Title: MAL2, Protein MAL2, Bos taurus [A2VE13]

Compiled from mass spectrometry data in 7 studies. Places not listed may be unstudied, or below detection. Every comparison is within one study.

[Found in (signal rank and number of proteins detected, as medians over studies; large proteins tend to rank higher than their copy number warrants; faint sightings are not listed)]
milk somatic cells [#450 of 1500 (1 study)]
submandibular gland [#950 of 3100 (1 study)]
endometrial epithelial cells [#1100 of 1700 (1 study)]
granulosa cells [#1900 of 4100 (1 study)]
kidney [#2800 of 5200 (1 study)]

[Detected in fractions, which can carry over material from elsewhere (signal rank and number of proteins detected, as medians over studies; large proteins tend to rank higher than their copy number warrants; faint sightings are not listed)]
seminal plasma, extracellular vesicles [#200 of 1800 (1 study)]
uterine fluid, extracellular vesicles [#540 of 2100 (1 study)]